# ADP ribosylation factor like GTPase 8A (ARL8A), Chlorocebus sabaeus

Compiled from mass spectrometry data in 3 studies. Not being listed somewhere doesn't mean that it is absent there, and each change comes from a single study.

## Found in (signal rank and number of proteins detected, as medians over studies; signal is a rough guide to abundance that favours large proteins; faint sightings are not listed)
• Vero E6 cells (Chlorocebus sabaeus with Severe acute respiratory syndrome coronavirus 2)	no. 2600 of 5300 (2 studies, 2400 to 2900)
• Vero E6 cells	no. 2900 of 6100 (1 study)
• COS-7 cells	no. 4000 of 7900 (1 study)